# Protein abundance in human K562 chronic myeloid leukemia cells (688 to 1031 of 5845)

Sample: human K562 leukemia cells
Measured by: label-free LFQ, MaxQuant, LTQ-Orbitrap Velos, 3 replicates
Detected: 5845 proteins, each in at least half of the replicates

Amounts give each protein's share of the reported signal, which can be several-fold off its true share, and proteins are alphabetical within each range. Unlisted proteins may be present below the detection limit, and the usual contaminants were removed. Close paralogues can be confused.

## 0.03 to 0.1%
AARS2 Alanine--tRNA ligase, mitochondrial [Q5JTZ9]
AFG3L2 Mitochondrial inner membrane m-AAA protease component AFG3L2 [Q9Y4W6]
ANXA6 Annexin A6, isoform CRA_c [A6NN80]
APEH Acylamino-acid-releasing enzyme [P13798]
APRT Adenine phosphoribosyltransferase [P07741]
ARCN1 Coatomer subunit delta [P48444]
ATL3 Atlastin-3 [Q6DD88]
ATOX1 Copper transport protein ATOX1 [O00244]
ATP6V1A V-type proton ATPase catalytic subunit A [P38606]
ATP6V1H V-type proton ATPase subunit H [Q9UI12]
BIRC6 Dual E2 ubiquitin-conjugating enzyme/E3 ubiquitin-protein ligase BIRC6 [Q9NR09]
BYSL Bystin [Q13895]
BZW2 eIF5-mimic protein 1 [Q9Y6E2]
CAT Catalase [P04040]
CBS Cystathionine beta-synthase [P35520]
CCAR1 Cell division cycle and apoptosis regulator protein 1 [Q8IX12]
CCAR2 Cell cycle and apoptosis regulator protein 2 [Q8N163]
CD81 CD81 antigen [P60033]
CIAO1 Probable cytosolic iron-sulfur protein assembly protein CIAO1 [O76071]
CIAPIN1 Anamorsin [Q6FI81]
CLIC2 Chloride intracellular channel protein 2 [O15247]
CLNS1A Methylosome subunit pICln [P54105]
CNOT1 CCR4-NOT transcription complex subunit 1 [A5YKK6]
COPG1 Coatomer subunit gamma-1 [Q9Y678]
COX4I1 Cytochrome c oxidase subunit 4 isoform 1, mitochondrial [P13073]
CRYZ Quinone oxidoreductase [Q08257]
CSTF3 Cleavage stimulation factor subunit 3 [Q12996]
CTPS1 CTP synthase 1 [P17812]
CUL2 Cullin-2 [Q13617]
DBI Acyl-CoA-binding protein [P07108]
DCTN2 Dynactin subunit 2 [Q13561]
DDI2 Protein DDI1 homolog 2 [Q5TDH0]
DDX18 ATP-dependent RNA helicase DDX18 [Q9NVP1]
DDX42 ATP-dependent RNA helicase DDX42 [Q86XP3]
DDX47 Probable ATP-dependent RNA helicase DDX47 [Q9H0S4]
DHX29 ATP-dependent RNA helicase DHX29 [Q7Z478]
DKC1 H/ACA ribonucleoprotein complex subunit DKC1 [O60832]
DNAJA2 DnaJ homolog subfamily A member 2 [O60884]
DNAJA3 DnaJ homolog subfamily A member 3, mitochondrial [Q96EY1]
DNAJB1 DnaJ homolog subfamily B member 1 [P25685]
DUT Deoxyuridine 5'-triphosphate nucleotidohydrolase, mitochondrial [P33316]
DYSF Dysferlin [O75923]
EIF3J Eukaryotic translation initiation factor 3 subunit J [O75822]
EMG1 Ribosomal RNA small subunit methyltransferase NEP1 [Q92979]
EPB41 Protein 4.1 [P11171]
EXOSC9 Exosome complex component RRP45 [Q06265]
FAM98B Protein FAM98B [Q52LJ0]
FEN1 Flap endonuclease 1 [P39748]
FTSJ3 pre-rRNA 2'-O-ribose RNA methyltransferase FTSJ3 [Q8IY81]
GCDH Glutaryl-CoA dehydrogenase, mitochondrial [Q92947]
GNL3 Guanine nucleotide-binding protein-like 3 [Q9BVP2]
GPD2 Glycerol-3-phosphate dehydrogenase, mitochondrial [P43304]
GTF2I General transcription factor II-I [P78347]
HAT1 Histone acetyltransferase type B catalytic subunit [O14929]
HBS1L HBS1-like protein [Q9Y450]
HDAC2 Histone deacetylase 2 [Q92769]
HMGCS1 Hydroxymethylglutaryl-CoA synthase, cytoplasmic [Q01581]
HNRNPH3 Heterogeneous nuclear ribonucleoprotein H3 [P31942]
HSPA4L Heat shock 70 kDa protein 4L [O95757]
HUWE1 E3 ubiquitin-protein ligase HUWE1 [Q7Z6Z7]
IDE Insulin-degrading enzyme [P14735]
ISOC2 Isochorismatase domain-containing protein 2 [Q96AB3]
KDM1A Lysine-specific histone demethylase 1A [O60341]
KPNA4 Importin subunit alpha-3 [O00629]
LAS1L Ribosomal biogenesis protein LAS1L [Q9Y4W2]
LSM4 U6 snRNA-associated Sm-like protein LSm4 [Q9Y4Z0]
MAPRE1 Microtubule-associated protein RP/EB family member 1 [Q15691]
MAPRE2 Microtubule-associated protein RP/EB family member 2 [Q15555]
MOV10 Helicase MOV-10 [Q9HCE1]
MYD88 Myeloid differentiation primary response protein MyD88 [Q99836]
MYDGF Myeloid-derived growth factor [Q969H8]
NAA10 N-alpha-acetyltransferase 10 [P41227]
NDRG3 Protein NDRG3 [Q9UGV2]
NDUFA4 Cytochrome c oxidase subunit NDUFA4 [O00483]
NDUFAB1 Acyl carrier protein, mitochondrial [O14561]
NLE1 Notchless protein homolog 1 [Q9NVX2]
NSFL1C NSFL1 cofactor p47 [Q9UNZ2]
NUTF2 Nuclear transport factor 2 [P61970]
OGFOD1 Prolyl 3-hydroxylase OGFOD1 [Q8N543]
OSBP Oxysterol-binding protein 1 [P22059]
OTUB1 Ubiquitin thioesterase OTUB1 [Q96FW1]
PDCD5 Programmed cell death protein 5 [O14737]
PDHA1 Pyruvate dehydrogenase E1 component subunit alpha, somatic form, mitochondrial [P08559]
PFDN5 Prefoldin subunit 5 [Q99471]
PFKM ATP-dependent 6-phosphofructokinase, muscle type [P08237]
PITPNB Phosphatidylinositol transfer protein beta isoform [P48739]
PLRG1 Pleiotropic regulator 1 [O43660]
POLE DNA polymerase epsilon catalytic subunit A [Q07864]
POLR3A DNA-directed RNA polymerase III subunit RPC1 [O14802]
POLRMT DNA-directed RNA polymerase, mitochondrial [O00411]
PRPF31 U4/U6 small nuclear ribonucleoprotein Prp31 [Q8WWY3]
PRPF4 U4/U6 small nuclear ribonucleoprotein Prp4 [O43172]
PRPF6 Pre-mRNA-processing factor 6 [O94906]
PSMB5 Proteasome subunit beta type-5 [P28074]
PSMD4 26S proteasome non-ATPase regulatory subunit 4 [P55036]
PSME3 Proteasome activator complex subunit 3 [P61289]
PSMG2 Proteasome assembly chaperone 2 [Q969U7]
PTPRC Receptor-type tyrosine-protein phosphatase C [P08575]
RAP1B/RAP1BL Ras-related protein Rap-1b [P61224]
RCC2 Protein RCC2 [Q9P258]
RFC3 Replication factor C subunit 3 [P40938]
RFC4 Replication factor C subunit 4 [P35249]
RIF1 Telomere-associated protein RIF1 [Q5UIP0]
RNH1 Ribonuclease inhibitor [P13489]
RO60 RNA-binding protein RO60 [P10155]
RP11-422P24.3-002 Putative uncharacterized protein RPS27 [Q5T4L4]
RPA1 Replication protein A 70 kDa DNA-binding subunit [P27694]
RPL26 Large ribosomal subunit protein uL24 [P61254]
RPL27A Large ribosomal subunit protein uL15 [P46776]
RPL37A Large ribosomal subunit protein eL43 [P61513]
RPS14 Small ribosomal subunit protein uS11 [P62263]
RPS16 Small ribosomal subunit protein uS9 [P62249]
RTRAF RNA transcription, translation and transport factor protein [Q9Y224]
SACM1L Phosphatidylinositol-3-phosphatase SAC1 [Q9NTJ5]
SAFB Scaffold attachment factor B1 [Q15424]
SART3 Spliceosome associated factor 3, U4/U6 recycling protein [Q15020]
SEC13 Protein SEC13 homolog [P55735]
SEPTIN7 Septin-7 [Q16181]
SF1 Splicing factor 1 [Q15637]
SGTA Small glutamine-rich tetratricopeptide repeat-containing protein alpha [O43765]
SLC25A3 Solute carrier family 25 member 3 [Q00325]
SMARCC1 SWI/SNF complex subunit SMARCC1 [Q92922]
SMC2 Structural maintenance of chromosomes protein 2 [O95347]
SMC4 Structural maintenance of chromosomes protein 4 [Q9NTJ3]
SNRPD1 Small nuclear ribonucleoprotein Sm D1 [P62314]
SNRPD3 Small nuclear ribonucleoprotein Sm D3 [P62318]
SNRPF Small nuclear ribonucleoprotein F [P62306]
SRP72 Signal recognition particle subunit SRP72 [O76094]
SRRM2 Serine/arginine repetitive matrix protein 2 [Q9UQ35]
SSBP1 Single-stranded DNA-binding protein, mitochondrial [Q04837]
SSR4 Translocon-associated protein subunit delta [P51571]
SUGT1 Protein SGT1 homolog [Q9Y2Z0]
SUPT6H Transcription elongation factor SPT6 [Q7KZ85]
TBCD Tubulin-specific chaperone D [Q9BTW9]
TMEM43 Transmembrane protein 43 [Q9BTV4]
TRMT10C tRNA methyltransferase 10 homolog C [Q7L0Y3]
TUBA1C Tubulin alpha-1C chain [Q9BQE3]
TXN2 Thioredoxin, mitochondrial [Q99757]
TYMS Thymidylate synthase [P04818]
UBAP2L Ubiquitin-associated protein 2-like [Q14157]
UBE2K Ubiquitin-conjugating enzyme E2 K [P61086]
UBE2V1 Ubiquitin-conjugating enzyme E2 variant 1 [Q13404]
UBQLN1 Ubiquilin-1 [Q9UMX0]
UGP2 UTP--glucose-1-phosphate uridylyltransferase [Q16851]
UMPS Uridine 5'-monophosphate synthase [P11172]
USO1 General vesicular transport factor p115 [O60763]
USP9X Ubiquitin carboxyl-terminal hydrolase 9X [Q93008]
UTP14A U3 small nucleolar RNA-associated protein 14 homolog A [Q9BVJ6]
VDAC1 Non-selective voltage-gated ion channel VDAC1 [P21796]
VPS26A Vacuolar protein sorting-associated protein 26A [O75436]
WARS1 Tryptophan--tRNA ligase, cytoplasmic [P23381]
WDR43 WD repeat-containing protein 43 [Q15061]
YOD1 Ubiquitin thioesterase OTU1 [Q5VVQ6]
YWHAB 14-3-3 protein beta/alpha [P31946]

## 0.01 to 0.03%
ACAT1 Acetyl-CoA acetyltransferase, mitochondrial [P24752]
ACOT7 Cytosolic acyl coenzyme A thioester hydrolase [O00154]
ACTR3 Actin-related protein 3 [P61158]
ADAR Double-stranded RNA-specific adenosine deaminase [P55265]
ADSS2 Adenylosuccinate synthetase isozyme 2 [P30520]
AGL Glycogen debranching enzyme [P35573]
AK1 Adenylate kinase isoenzyme 1 [P00568]
AKR7A2 Aflatoxin B1 aldehyde reductase member 2 [O43488]
ALDH2 Aldehyde dehydrogenase, mitochondrial [P05091]
AQR RNA helicase aquarius [O60306]
ARF6 ADP-ribosylation factor 6 [P62330]
ASCC3 Activating signal cointegrator 1 complex subunit 3 [Q8N3C0]
ATP1A1 Sodium/potassium-transporting ATPase subunit alpha-1 [P05023]
ATP1B3 Sodium/potassium-transporting ATPase subunit beta-3 [P54709]
ATP6V1E1 V-type proton ATPase subunit E 1 [P36543]
BANF1 Barrier-to-autointegration factor [O75531]
BLMH Bleomycin hydrolase [Q13867]
BPNT1 3'(2'),5'-bisphosphate nucleotidase 1 [O95861]
BTF3L4 Transcription factor BTF3 homolog 4 [Q96K17]
BTK Tyrosine-protein kinase BTK [Q06187]
BZW1 eIF5-mimic protein 2 [Q7L1Q6]
C11orf54 Ester hydrolase C11orf54 [Q9H0W9]
CA8 Carbonic anhydrase-related protein [P35219]
CALU Calumenin [O43852]
CDC23 Cell division cycle protein 23 homolog [Q9UJX2]
CDC37 Hsp90 co-chaperone Cdc37 [Q16543]
CDC45 Cell division control protein 45 homolog [O75419]
CDK6 Cyclin-dependent kinase 6 [Q00534]
CKS2 Cyclin-dependent kinases regulatory subunit 2 [P33552]
CLIC4 Chloride intracellular channel protein 4 [Q9Y696]
CLINT1 Clathrin interactor 1 [Q14677]
CLPB Mitochondrial disaggregase [Q9H078]
CMPK1 UMP-CMP kinase [P30085]
CNBP CCHC-type zinc finger nucleic acid binding protein [P62633]
COPS2 COP9 signalosome complex subunit 2 [P61201]
COPS3 COP9 signalosome complex subunit 3 [Q9UNS2]
CPSF3 Cleavage and polyadenylation specificity factor subunit 3 [Q9UKF6]
CPSF7 Cleavage and polyadenylation specificity factor subunit 7 [Q8N684]
CTSC Dipeptidyl peptidase 1 [P53634]
CTTN Src substrate cortactin [Q14247]
CTU2 Cytoplasmic tRNA 2-thiolation protein 2 [Q2VPK5]
DCAF13 DDB1- and CUL4-associated factor 13 [Q9NV06]
DCTN1 Dynactin subunit 1 [Q14203]
DDX10 Probable ATP-dependent RNA helicase DDX10 [Q13206]
DDX23 Probable ATP-dependent RNA helicase DDX23 [Q9BUQ8]
DDX41 Probable ATP-dependent RNA helicase DDX41 [Q9UJV9]
DDX50 ATP-dependent RNA helicase DDX50 [Q9BQ39]
DHX30 ATP-dependent RNA helicase DHX30 [Q7L2E3]
DNAJC2 DnaJ homolog subfamily C member 2 [Q99543]
DNAJC7 DnaJ homolog subfamily C member 7 [Q99615]
DNAJC8 DnaJ homolog subfamily C member 8 [O75937]
DSTN Destrin [P60981]
EIF2AK2 Interferon-induced, double-stranded RNA-activated protein kinase [P19525]
EIF2S3/EIF2S3B Eukaryotic translation initiation factor 2 subunit 3 [P41091]
EIF3G Eukaryotic translation initiation factor 3 subunit G [O75821]
EMC1 ER membrane protein complex subunit 1 [Q8N766]
ENSA Alpha-endosulfine [O43768]
EPPK1 Epiplakin [P58107]
ERCC3 General transcription and DNA repair factor IIH helicase/translocase subunit XPB [P19447]
ERH Enhancer of rudimentary homolog [P84090]
ERO1A ERO1-like protein alpha [Q96HE7]
FDPS Farnesyl pyrophosphate synthase [P14324]
FHOD1 FH1/FH2 domain-containing protein 1 [Q9Y613]
FLAD1 FAD synthase [Q8NFF5]
GATD3 Glutamine amidotransferase-like class 1 domain-containing protein 3, mitochondrial [P0DPI2]
GET3 ATPase GET3 [O43681]
GFM1 Elongation factor G, mitochondrial [Q96RP9]
GLRX3 Glutaredoxin-3 [O76003]
GSTK1 Glutathione S-transferase kappa 1 [Q9Y2Q3]
HEMGN Hemogen [Q9BXL5]
HMOX2 Heme oxygenase 2 [P30519]
HNRNPLL Heterogeneous nuclear ribonucleoprotein L-like [Q8WVV9]
HSP90AB2P Putative heat shock protein HSP 90-beta 2 [Q58FF8]
HSPE1 10 kDa heat shock protein, mitochondrial [P61604]
KHDRBS1 KH domain-containing, RNA-binding, signal transduction-associated protein 1 [Q07666]
LARP4B La-related protein 4B [Q92615]
LSM2 U6 snRNA-associated Sm-like protein LSm2 [Q9Y333]
MAP1B Microtubule-associated protein 1B [P46821]
MAP2K2 Dual specificity mitogen-activated protein kinase kinase 2 [P36507]
MAP4 Microtubule-associated protein 4 [P27816]
MEMO1 Protein MEMO1 [Q9Y316]
MIF Macrophage migration inhibitory factor [P14174]
MMS19 MMS19 nucleotide excision repair protein homolog [Q96T76]
MPST 3-mercaptopyruvate sulfurtransferase [P25325]
MRPL1 Large ribosomal subunit protein uL1m [Q9BYD6]
MRPL39 Large ribosomal subunit protein mL39 [Q9NYK5]
MVD Diphosphomevalonate decarboxylase [P53602]
NAA50 N-alpha-acetyltransferase 50 [Q9GZZ1]
NAP1L1 Nucleosome assembly protein 1-like 1 [P55209]
NBAS NBAS subunit of NRZ tethering complex [A2RRP1]
NDUFA10 NADH dehydrogenase [ubiquinone] 1 alpha subcomplex subunit 10, mitochondrial [O95299]
NOC3L Nucleolar complex protein 3 homolog [Q8WTT2]
NOL10 Nucleolar protein 10 [Q9BSC4]
NOMO2 BOS complex subunit NOMO2 [Q5JPE7]
NQO2 Ribosyldihydronicotinamide dehydrogenase [quinone] [P16083]
NSF Vesicle-fusing ATPase [P46459]
NTMT1 N-terminal Xaa-Pro-Lys N-methyltransferase 1 [Q9BV86]
NUFIP2 FMR1-interacting protein NUFIP2 [Q7Z417]
NUP107 Nuclear pore complex protein Nup107 [P57740]
NUP160 Nuclear pore complex protein Nup160 [Q12769]
NUP188 Nucleoporin NUP188 [Q5SRE5]
OSBPL3 Oxysterol-binding protein-related protein 3 [Q9H4L5]
OXCT1 Succinyl-CoA:3-ketoacid coenzyme A transferase 1, mitochondrial [P55809]
PAFAH1B3 Platelet-activating factor acetylhydrolase IB subunit alpha1 [Q15102]
PAM16 Mitochondrial import inner membrane translocase subunit TIM16 [Q9Y3D7]
PBRM1 Protein polybromo-1 [Q86U86]
PDHB Pyruvate dehydrogenase E1 component subunit beta, mitochondrial [P11177]
PDLIM1 PDZ and LIM domain protein 1 [O00151]
PDS5A Sister chromatid cohesion protein PDS5 homolog A [Q29RF7]
PGLS 6-phosphogluconolactonase [O95336]
POLG DNA polymerase subunit gamma-1 [P54098]
POLR1C DNA-directed RNA polymerases I and III subunit RPAC1 [O15160]
POLR2A DNA-directed RNA polymerase II subunit RPB1 [P24928]
PPP5C Serine/threonine-protein phosphatase 5 [P53041]
PPT1 Palmitoyl-protein thioesterase 1 [P50897]
PREB Guanine nucleotide-exchange factor SEC12 [Q9HCU5]
PRKCB Protein kinase C beta type [P05771]
PRRC2C Protein PRRC2C [Q9Y520]
PSMB1 Proteasome subunit beta type-1 [P20618]
PSMC1 26S proteasome regulatory subunit 4 [P62191]
PSME4 Proteasome activator complex subunit 4 [Q14997]
PSMG4 Proteasome assembly chaperone 4 [Q5JS54]
PSPC1 Paraspeckle component 1 [Q8WXF1]
PTPA Serine/threonine-protein phosphatase 2A activator [Q15257]
PYCR2 Pyrroline-5-carboxylate reductase 2 [Q96C36]
RAB5C Ras-related protein Rab-5C [P51148]
RAB8A Ras-related protein Rab-8A [P61006]
RAVER1 Ribonucleoprotein PTB-binding 1 [Q8IY67]
RBM14 RNA-binding protein 14 [Q96PK6]
RBM28 RNA-binding protein 28 [Q9NW13]
RECQL ATP-dependent DNA helicase Q1 [P46063]
RHOT2 Mitochondrial Rho GTPase 2 [Q8IXI1]
RIOK2 Serine/threonine-protein kinase RIO2 [Q9BVS4]
RPAP3 RNA polymerase II-associated protein 3 [Q9H6T3]
RPL21 Large ribosomal subunit protein eL21 [P46778]
RPL32 Large ribosomal subunit protein eL32 [P62910]
RPL7 Large ribosomal subunit protein uL30 [P18124]
RPL8 Large ribosomal subunit protein uL2 [P62917]
RPP40 Ribonuclease P protein subunit p40 [O75818]
RPS10/RPS10P5 Small ribosomal subunit protein eS10 [P46783]
RPS23 Small ribosomal subunit protein uS12 [P62266]
RPS24 Small ribosomal subunit protein eS24 [P62847]
RPS26/RPS26P11 Small ribosomal subunit protein eS26 [P62854]
RRM2 Ribonucleoside-diphosphate reductase subunit M2 [P31350]
SBNO1 Protein strawberry notch homolog 1 [A3KN83]
SCAF4 SR-related and CTD-associated factor 4 [O95104]
SERPINB6 Serpin B6 [P35237]
SHMT1 Serine hydroxymethyltransferase, cytosolic [P34896]
SKIC8 Superkiller complex protein 8 [Q9GZS3]
SMARCA4 SWI/SNF-related matrix-associated actin-dependent regulator of chromatin subfamily A member 4 [P51532]
SNRNP70 U1 small nuclear ribonucleoprotein 70 kDa [P08621]
SNRPB Small nuclear ribonucleoprotein-associated proteins B and B' [P14678]
SON Protein SON [P18583]
SPCS2 Signal peptidase complex subunit 2 [Q15005]
SPTLC1 Serine palmitoyltransferase 1 [O15269]
SRP54 Signal recognition particle subunit SRP54 [P61011]
SRP68 Signal recognition particle subunit SRP68 [Q9UHB9]
SRSF10 Serine/arginine-rich splicing factor 10 [O75494]
STAG2 Cohesin subunit SA-2 [Q8N3U4]
STXBP2 Syntaxin-binding protein 2 [Q15833]
SUCLG2 Succinate--CoA ligase [GDP-forming] subunit beta, mitochondrial [Q96I99]
SUPT5H Transcription elongation factor SPT5 [O00267]
THOP1 Thimet oligopeptidase [P52888]
TJP1 Tight junction protein 1 [Q07157]
TPM2 Tropomyosin beta chain [P07951]
TPP1 Tripeptidyl-peptidase 1 [O14773]
TPRKB EKC/KEOPS complex subunit TPRKB [Q9Y3C4]
TPX2 Targeting protein for Xklp2 [Q9ULW0]
TRIM25 E3 ubiquitin/ISG15 ligase TRIM25 [Q14258]
TRIM4 E3 ubiquitin-protein ligase TRIM4 [Q9C037]
TRIO Triple functional domain protein [O75962]
TRIP6 Thyroid receptor-interacting protein 6 [Q15654]
TRMT1 tRNA (guanine(26)-N(2))-dimethyltransferase [Q9NXH9]
TTLL12 Tubulin--tyrosine ligase-like protein 12 [Q14166]
TUBA4A Tubulin alpha-4A chain [P68366]
TUBB Tubulin beta chain [P07437]
U2AF1 Splicing factor U2AF 35 kDa subunit [Q01081]
UBA2 SUMO-activating enzyme subunit 2 [Q9UBT2]
UBE3A Ubiquitin-protein ligase E3A [Q05086]
UBXN1 UBX domain-containing protein 1 [Q04323]
UHRF1 E3 ubiquitin-protein ligase UHRF1 [Q96T88]
USP10 Ubiquitin carboxyl-terminal hydrolase 10 [Q14694]
USP39 Ubiquitin carboxyl-terminal hydrolase 39 [Q53GS9]
USP5 Ubiquitin carboxyl-terminal hydrolase 5 [P45974]
UTP11 Probable U3 small nucleolar RNA-associated protein 11 [Q9Y3A2]
UTP6 U3 small nucleolar RNA-associated protein 6 homolog [Q9NYH9]
ZMPSTE24 CAAX prenyl protease 1 homolog [O75844]
ZNF326 DBIRD complex subunit ZNF326 [Q5BKZ1]
ZNF638 Zinc finger protein 638 [Q14966]
ZW10 Centromere/kinetochore protein zw10 homolog [O43264]